## micos10, MICOS complex subunit MIC10 in Danio rerio

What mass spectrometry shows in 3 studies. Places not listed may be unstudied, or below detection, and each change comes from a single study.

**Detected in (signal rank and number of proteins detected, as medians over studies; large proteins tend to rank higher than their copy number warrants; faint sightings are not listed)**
medulla oblongata — rank 160 of 580 (1 study)
telencephalon — rank 240 of 700 (1 study)
tectum and habenula — rank 320 of 720 (1 study)
embryo — rank 2200 of 3800 (1 study)
PAC2 cells — rank 4200 of 6400 (1 study)

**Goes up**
zebrafish PAC2 embryonic cell line cultured cells | day 14 (stationary phase) vs day 8 (exponential phase) | 1.6× (n=4)
zebrafish PAC2 embryonic cell line cultured cells | day 28 (late stationary phase) vs day 4 (early exponential phase) | 2.4× (n=3)